## Chlorocebus sabaeus ARHGAP29, Rho GTPase activating protein 29 [A0A0D9S6Q3]

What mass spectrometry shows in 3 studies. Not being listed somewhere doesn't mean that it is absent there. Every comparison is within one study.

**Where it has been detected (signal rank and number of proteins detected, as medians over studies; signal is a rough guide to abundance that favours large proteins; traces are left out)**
* Vero E6 cells; rank 630 of 5100 (2 studies, 490 to 770)
* Vero E6 cells (Chlorocebus sabaeus with Severe acute respiratory syndrome coronavirus 2); rank 990 of 5200 (2 studies, 750 to 1200)
* COS-7 cells; rank 2300 of 7900 (1 study)